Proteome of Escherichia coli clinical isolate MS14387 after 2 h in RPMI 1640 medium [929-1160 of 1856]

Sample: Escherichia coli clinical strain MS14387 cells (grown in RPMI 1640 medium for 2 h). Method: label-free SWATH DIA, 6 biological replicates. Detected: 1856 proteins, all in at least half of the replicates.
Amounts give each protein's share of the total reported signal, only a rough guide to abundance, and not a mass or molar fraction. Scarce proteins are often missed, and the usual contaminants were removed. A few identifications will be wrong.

929. Glucarate dehydratase (gudD); 86 ppm
930. Chorismate synthase (aroC); 86 ppm
931. Uncharacterized protein YebY (yebY); 85 ppm
932. Truncated inactive ribonuclease PH (rph); 85 ppm
933. Uncharacterized lipoprotein YajG (yajG); 85 ppm
934. Uncharacterized protein YbgS (ybgS); 85 ppm
935. DNA-binding transcriptional dual regulator OxyR (oxyR); 84 ppm
936. GTP pyrophosphokinase (relA); 84 ppm
937. Bacterial non-heme ferritin (ftnA); 84 ppm
938. Protein YcgL (ycgL); 83 ppm
939. Sulfite reductase [NADPH] hemoprotein beta-component (cysI); 83 ppm
940. Pyruvate formate-lyase 1-activating enzyme (pflA); 83 ppm
941. Gamma-glutamylcyclotransferase family protein YtfP (ytfP); 83 ppm
942. Orotate phosphoribosyltransferase (pyrE); 83 ppm
943. Glycine betaine/proline betaine-binding periplasmic protein (proX); 83 ppm
944. Periplasmic protein CpxP (cpxP); 83 ppm
945. Glucans biosynthesis protein D (mdoD); 82 ppm
946. Translocation and assembly module subunit TamB (tamB); 82 ppm
947. Formate dehydrogenase-O iron-sulfur subunit (fdoH); 82 ppm
948. Probable lipoprotein YiaD (yiaD); 82 ppm
949. Exodeoxyribonuclease I (sbcB); 82 ppm
950. Oxygen-insensitive NADPH nitroreductase (nfsA); 82 ppm
951. N5-carboxyaminoimidazole ribonucleotide synthase (purK); 82 ppm
952. Anti-adapter protein IraP (iraP); 82 ppm
953. Iron-sulfur cluster assembly scaffold protein IscU (iscU); 82 ppm
954. Cysteine desulfurase (sufS); 82 ppm
955. dTDP-4-amino-4,6-dideoxygalactose transaminase (wecE); 81 ppm
956. Ribosomal large subunit pseudouridine synthase D (rluD); 81 ppm
957. GTPase HflX (hflX); 81 ppm
958. Uncharacterized protein YtfJ (ytfJ); 81 ppm
959. Phosphate regulon sensor protein PhoR (phoR); 81 ppm
960. Chemotaxis protein CheY (cheY); 81 ppm
961. Probable ATP-binding protein YheS (yheS); 80 ppm
962. Inorganic triphosphatase (ygiF); 80 ppm
963. GTPase Era (era); 80 ppm
964. Respiratory nitrate reductase 2 alpha chain (narZ); 79 ppm
965. Cation efflux system protein CusA (cusA); 79 ppm
966. Cell division protein ZipA (zipA); 79 ppm
967. Spermidine/putrescine import ATP-binding protein PotA (potA); 79 ppm
968. Uridine kinase (udk); 79 ppm
969. PEP-dependent dihydroxyacetone kinase, ADP-binding subunit DhaL (dhaL); 79 ppm
970. Sigma-E factor regulatory protein RseB (rseB); 78 ppm
971. Pyridoxal phosphate phosphatase YigL (yigL); 78 ppm
972. UDP-N-acetylmuramoyl-tripeptide--D-alanyl-D-alanine ligase (murF); 78 ppm
973. Cytosine deaminase (codA); 78 ppm
974. Protein YdcF (ydcF); 78 ppm
975. Nickel-binding periplasmic protein (nikA); 77 ppm
976. Protein YrdA (yrdA); 77 ppm
977. Uncharacterized protein YdeI (ydeI); 77 ppm
978. Thymidylate synthase (thyA); 77 ppm
979. Uncharacterized protein YjjI (yjjI); 77 ppm
980. Putative outer membrane porin protein NmpC (nmpC); 77 ppm
981. HTH-type transcriptional repressor PurR (purR); 77 ppm
982. Protease HtpX (htpX); 76 ppm
983. UPF0441 protein YgiB (ygiB); 76 ppm
984. NADH-quinone oxidoreductase subunit A (nuoA); 75 ppm
985. Ribosomal small subunit pseudouridine synthase A (rsuA); 75 ppm
986. HTH-type transcriptional regulator CysB (cysB); 75 ppm
987. Ribosomal RNA large subunit methyltransferase I (rlmI); 75 ppm
988. Ribosome maturation factor RimM (rimM); 75 ppm
989. 5'-deoxynucleotidase YfbR (yfbR); 75 ppm
990. DNA-binding and peroxide stress resistance protein YaaA (yaaA); 75 ppm
991. Siroheme synthase (cysG); 75 ppm
992. Cell division protein ZapA (zapA); 74 ppm
993. Protein YmjC (ymjC); 74 ppm
994. tRNA pseudouridine synthase D (truD); 74 ppm
995. Quinone oxidoreductase 2 (qorB); 74 ppm
996. Hydroxyacylglutathione hydrolase GloB (gloB); 73 ppm
997. Tellurite methyltransferase (tehB); 73 ppm
998. PF03932 family protein CutC (cutC); 73 ppm
999. Uroporphyrinogen decarboxylase (hemE); 73 ppm
1000. 2-octaprenylphenol hydroxylase (ubiI); 72 ppm
1001. Uncharacterized isomerase YddE (yddE); 72 ppm
1002. NAD(P)H-flavin reductase (fre); 72 ppm
1003. Uncharacterized electron transport protein YkgF (ykgF); 72 ppm
1004. Uncharacterized ABC transporter ATP-binding protein YadG (yadG); 72 ppm
1005. Probable ABC transporter periplasmic-binding protein SapA (sapA); 72 ppm
1006. Thiamine-monophosphate kinase (thiL); 71 ppm
1007. 2Fe-2S ferredoxin (fdx); 71 ppm
1008. Periplasmic nitrate reductase, electron transfer subunit (napB); 71 ppm
1009. Gamma-aminobutyraldehyde dehydrogenase (patD); 71 ppm
1010. tRNA(Ile)-lysidine synthase (tilS); 71 ppm
1011. LPS-assembly lipoprotein LptE (lptE); 71 ppm
1012. Fumarate and nitrate reduction regulatory protein (fnr); 71 ppm
1013. Constitutive lysine decarboxylase (ldcC); 71 ppm
1014. Oxygen-independent coproporphyrinogen III oxidase (hemN); 71 ppm
1015. Anaerobic ribonucleoside-triphosphate reductase (nrdD); 70 ppm
1016. Uncharacterized lipoprotein YceB (yceB); 70 ppm
1017. Bifunctional protein FolD (folD); 70 ppm
1018. Ribosomal protein uL3 glutamine methyltransferase (prmB); 70 ppm
1019. Beta-hexosaminidase (nagZ); 70 ppm
1020. ECA polysaccharide chain length modulation protein (wzzE); 70 ppm
1021. Probable pyridine nucleotide-disulfide oxidoreductase RclA (rclA); 70 ppm
1022. DNA helicase IV (helD); 69 ppm
1023. Betaine aldehyde dehydrogenase (betB); 69 ppm
1024. Protein ElaA (elaA); 69 ppm
1025. Ubiquinone biosynthesis O-methyltransferase (ubiG); 69 ppm
1026. Pyridoxine/pyridoxamine 5'-phosphate oxidase (pdxH); 69 ppm
1027. Replicative DNA helicase DnaB (dnaB); 68 ppm
1028. Putative N-acetylmannosamine-6-phosphate 2-epimerase (nanE); 68 ppm
1029. TraT complement resistance protein (traT); 68 ppm
1030. NADPH:quinone oxidoreductase MdaB (mdaB); 68 ppm
1031. DNA-binding transcriptional dual regulator NagC (nagC); 68 ppm
1032. High-affinity zinc uptake system protein ZnuA (znuA); 68 ppm
1033. Potassium-transporting ATPase ATP-binding subunit (kdpB); 67 ppm
1034. Uncharacterized metal-dependent hydrolase YcfH (ycfH); 67 ppm
1035. N-acetylneuraminate epimerase (nanM); 67 ppm
1036. UPF0301 protein YqgE (yqgE); 67 ppm
1037. tRNA threonylcarbamoyladenosine biosynthesis protein TsaE (tsaE); 67 ppm
1038. Ribosomal RNA large subunit methyltransferase K/L (rlmL); 66 ppm
1039. Guanylate kinase (gmk); 66 ppm
1040. Ribosomal RNA small subunit methyltransferase G (rsmG); 66 ppm
1041. Ribosomal RNA small subunit methyltransferase A (rsmA); 66 ppm
1042. N-acetylmuramic acid 6-phosphate etherase (murQ); 66 ppm
1043. Probable protein adenylyltransferase Fic (fic); 65 ppm
1044. Ribosomal protein uS12 methylthiotransferase RimO (rimO); 65 ppm
1045. LexA repressor (lexA); 65 ppm
1046. Glutathione hydrolase proenzyme (ggt); 65 ppm
1047. Octaprenyl diphosphate synthase (ispB); 65 ppm
1048. Phosphodiesterase YfcE (yfcE); 65 ppm
1049. Glucose-1-phosphate thymidylyltransferase 2 (rffH); 65 ppm
1050. HTH-type transcriptional repressor FabR (fabR); 64 ppm
1051. Probable dehydratase YbiW (ybiW); 64 ppm
1052. 3-isopropylmalate dehydratase large subunit (leuC); 64 ppm
1053. Galactose-1-phosphate uridylyltransferase (galT); 64 ppm
1054. Argininosuccinate lyase (argH); 63 ppm
1055. Trans-aconitate 2-methyltransferase (tam); 63 ppm
1056. Formate channel FocA (focA); 63 ppm
1057. Uncharacterized protein YcbJ (ycbJ); 63 ppm
1058. ATP-dependent lipid A-core flippase (msbA); 62 ppm
1059. D-xylose-binding periplasmic protein (xylF); 62 ppm
1060. tRNA (guanine-N(7)-)-methyltransferase (trmB); 62 ppm
1061. Lipopolysaccharide export system protein LptA (lptA); 62 ppm
1062. Leu/Ile/Val-binding protein (livJ); 62 ppm
1063. Probable acyltransferase FabY (fabY); 62 ppm
1064. Protein YjdM (yjdM); 62 ppm
1065. Trifunctional NAD biosynthesis/regulator protein NadR (nadR); 62 ppm
1066. Esterase YbfF (ybfF); 62 ppm
1067. Outer membrane lipoprotein RcsF (rcsF); 62 ppm
1068. Molybdopterin synthase catalytic subunit (moaE); 61 ppm
1069. Anhydro-N-acetylmuramic acid kinase (anmK); 61 ppm
1070. Inner membrane protein YqjE (yqjE); 61 ppm
1071. MltA-interacting protein (mipA); 60 ppm
1072. Uncharacterized protein YeaO (yeaO); 60 ppm
1073. Carbon storage regulator (csrA); 60 ppm
1074. Probable HTH-type transcriptional regulator LrhA (lrhA); 60 ppm
1075. Glycerophosphodiester phosphodiesterase, cytoplasmic (ugpQ); 60 ppm
1076. NMN amidohydrolase-like protein YfaY (yfaY); 60 ppm
1077. RutC family protein YoaB (yoaB); 59 ppm
1078. HTH-type transcriptional regulator ArgP (argP); 58 ppm
1079. Uncharacterized GST-like protein YibF (yibF); 58 ppm
1080. Protein YecM (yecM); 58 ppm
1081. Protein YdhQ (ydhQ); 58 ppm
1082. Iron-binding protein IscA (iscA); 58 ppm
1083. Putative protein YbeM (ybeM); 58 ppm
1084. Mannosyl-3-phosphoglycerate phosphatase (yedP); 58 ppm
1085. Fructose-6-phosphate aldolase 1 (fsaA); 58 ppm
1086. Cytochrome bd-II ubiquinol oxidase subunit 1 (appC); 58 ppm
1087. Uncharacterized ABC transporter ATP-binding protein YbbA (ybbA); 57 ppm
1088. Hydrogenase-1 operon protein HyaE (hyaE); 57 ppm
1089. UDP-N-acetylglucosamine 2-epimerase (wecB); 57 ppm
1090. Non-specific ribonucleoside hydrolase RihC (rihC); 57 ppm
1091. Flavodoxin/ferredoxin--NADP reductase (fpr); 57 ppm
1092. Oxaloacetate tautomerase YcgM (ycgM); 57 ppm
1093. Phosphoadenosine 5'-phosphosulfate reductase (cysH); 57 ppm
1094. S-adenosylmethionine:tRNA ribosyltransferase-isomerase (queA); 57 ppm
1095. Nitrate reductase molybdenum cofactor assembly chaperone NarJ (narJ); 56 ppm
1096. tRNA-specific 2-thiouridylase MnmA (mnmA); 56 ppm
1097. Type IV methyl-directed restriction enzyme EcoKMrr (mrr); 56 ppm
1098. Protein/nucleic acid deglycase 3 (yajL); 56 ppm
1099. Magnesium and cobalt efflux protein CorC (corC); 56 ppm
1100. Methylglyoxal reductase DkgB (dkgB); 56 ppm
1101. ATP-binding protein Uup (uup); 56 ppm
1102. Lipoprotein-releasing system ATP-binding protein LolD (lolD); 56 ppm
1103. Nitrate/nitrite response regulator protein NarP (narP); 56 ppm
1104. Catabolite repressor/activator (cra); 56 ppm
1105. Major outer membrane lipoprotein Lpp (lpp); 55 ppm
1106. Polyamine aminopropyltransferase (speE); 55 ppm
1107. Shikimate dehydrogenase (NADP(+)) (aroE); 55 ppm
1108. GTP cyclohydrolase 1 (folE); 55 ppm
1109. L-fucose isomerase (fucI); 55 ppm
1110. Carboxy-S-adenosyl-L-methionine synthase (cmoA); 55 ppm
1111. Zinc chaperone YjiA (yjiA); 54 ppm
1112. N-acetylneuraminate lyase (nanA); 54 ppm
1113. Probable protease SohB (sohB); 54 ppm
1114. Probable L,D-transpeptidase YcbB (ycbB); 54 ppm
1115. Bifunctional glutamine synthetase adenylyltransferase/adenylyl-removing enzyme (glnE); 54 ppm
1116. Histidinol-phosphate aminotransferase (hisC); 54 ppm
1117. 1-(5-phosphoribosyl)-5-[(5-phosphoribosylamino)methylideneamino] imidazole-4-carboxamide isomerase (hisA); 54 ppm
1118. 4-hydroxy-3-methylbut-2-enyl diphosphate reductase (ispH); 54 ppm
1119. Sulfite reductase [NADPH] flavoprotein alpha-component (cysJ); 54 ppm
1120. Lipid A biosynthesis myristoyltransferase (lpxM); 54 ppm
1121. Lysine-sensitive aspartokinase 3 (lysC); 53 ppm
1122. Thioesterase 1/protease 1/lysophospholipase L1 (tesA); 53 ppm
1123. Bifunctional aspartokinase/homoserine dehydrogenase 2 (metL); 53 ppm
1124. 3-deoxy-D-manno-octulosonate 8-phosphate phosphatase KdsC (kdsC); 53 ppm
1125. Ribosomal protein L11 methyltransferase (prmA); 53 ppm
1126. Uncharacterized protein YmgD (ymgD); 53 ppm
1127. 3-dehydroquinate dehydratase (aroD); 53 ppm
1128. Phosphate-specific transport system accessory protein PhoU (phoU); 53 ppm
1129. HTH-type transcriptional repressor AllR (allR); 53 ppm
1130. Uncharacterized protein YaiA (yaiA); 53 ppm
1131. Thymidylate kinase (tmk); 52 ppm
1132. 2-C-methyl-D-erythritol 4-phosphate cytidylyltransferase (ispD); 52 ppm
1133. Guanosine-inosine kinase (gsk); 52 ppm
1134. Uncharacterized protein YpfJ (ypfJ); 52 ppm
1135. Lipoprotein NlpE (nlpE); 52 ppm
1136. Nicotinate-nucleotide pyrophosphorylase [carboxylating] (nadC); 52 ppm
1137. Uncharacterized Nudix hydrolase YfcD (yfcD); 52 ppm
1138. Uncharacterized N-acetyltransferase YhbS (yhbS); 52 ppm
1139. Bifunctional polymyxin resistance protein ArnA (arnA); 52 ppm
1140. Xanthine-guanine phosphoribosyltransferase (gpt); 51 ppm
1141. Lipoate-protein ligase A (lplA); 51 ppm
1142. Lipopolysaccharide heptosyltransferase 2 (waaF); 51 ppm
1143. 4-hydroxythreonine-4-phosphate dehydrogenase (pdxA); 51 ppm
1144. Queuine tRNA-ribosyltransferase (tgt); 51 ppm
1145. Murein tetrapeptide carboxypeptidase (ldcA); 51 ppm
1146. Alpha-galactosidase (melA); 51 ppm
1147. Ribosomal RNA small subunit methyltransferase I (rsmI); 51 ppm
1148. Membrane-bound lytic murein transglycosylase B (mltB); 51 ppm
1149. Free methionine-R-sulfoxide reductase (msrC); 51 ppm
1150. Hydroxyacylglutathione hydrolase GloC (gloC); 51 ppm
1151. Recombination-associated protein RdgC (rdgC); 50 ppm
1152. Peptide methionine sulfoxide reductase MsrB (msrB); 50 ppm
1153. 2-C-methyl-D-erythritol 2,4-cyclodiphosphate synthase (ispF); 50 ppm
1154. Uncharacterized protein YidB (yidB); 50 ppm
1155. Lipophilic envelope-spanning tunnel protein B (letB); 50 ppm
1156. Uncharacterized protein YfeY (yfeY); 50 ppm
1157. Luciferase-like monooxygenase (yhbW); 50 ppm
1158. Uncharacterized protein YhfG (yhfG); 50 ppm
1159. Homoserine kinase (thrB); 50 ppm
1160. Succinylornithine transaminase (astC); 49 ppm